# Metabolites detected in parental human A375 melanoma cells by negative-mode LC-MS

A375 is a human melanoma cell line carrying the BRAF V600E mutation, which makes it sensitive to BRAF inhibitors such as vemurafenib. These untreated parental cells were extracted with a cold methanol, acetonitrile and water mixture. The extracts were analysed by reverse-phase liquid chromatography and high-resolution mass spectrometry in negative ion mode, which favours acidic metabolites such as organic acids, phosphorylated sugars, nucleotides and free fatty acids.

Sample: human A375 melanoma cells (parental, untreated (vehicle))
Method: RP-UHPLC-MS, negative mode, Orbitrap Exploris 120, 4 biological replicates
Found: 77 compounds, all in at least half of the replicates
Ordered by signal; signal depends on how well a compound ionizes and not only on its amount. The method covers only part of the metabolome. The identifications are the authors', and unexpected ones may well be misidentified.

Phosphate
Palmitic acid
Pyrophosphate
Citric acid
Malic acid
Stearic acid
ATP
Myristic acid
Lactic acid
Fructose 1,6-bisphosphate
Capric acid
Pelargonic acid
Glutathione
2-Phosphoglyceric acid or 3-Phosphoglyceric acid
UDP
UTP
UDP-N-acetylglucosamine
Pantothenic acid
FA 18:1
N-Acetylneuraminic acid
UDP-glucose
ADP
Glyceraldehyde 3-phosphate or Dihydroxyacetone phosphate
Lauric acid
Phosphocreatine
CTP
Glucose 6-phosphate
Succinic acid
CDP
GTP
Glycerol 3-phosphate
Fumaric acid
GDP
Caprylic acid
Glucose
5-Oxoproline
FA 16:1
Phosphoenolpyruvic acid
CMP-N-acetylneuraminic acid
Dehydroascorbic acid
Ribose 1-phosphate
2-Hydroxyglutaric acid or Citramalic acid
6-Phosphogluconic acid
PRPP
Docosahexaenoic acid
Dimethylglycine
trans-4-Hydroxyproline
Histidine
2-Oxoglutaric acid
Arachidonic acid
1,3-Bisphosphoglyceric acid
Caproic acid
Sedoheptulose 1-phosphate
Pyruvic acid
Linoleic acid
Docosapentaenoic acid
FA 14:1
Heptanoic acid
Arabitol
Serine
Ascorbic acid
4-Pyridoxic acid
NADP+
EPA
UMP
S-Adenosylhomocysteine
Inosine
Dihomo-gamma-linolenic acid
alpha-Linolenic acid
Erythrose 4-phosphate
Uracil
Cysteic acid
Hydroxyindoleacetylglycine
Homocysteine
Ribose
FMN
Guanosine

The most intense signals are inorganic phosphate and pyrophosphate, long-chain saturated fatty acids (palmitic and stearic), TCA cycle acids (citrate, malate) and ATP. Glycolytic intermediates, UDP-sugars and glutathione are also prominent. Free fatty acids such as palmitate and stearate are common background signals in LC-MS, so part of their intensity may not come from the cells.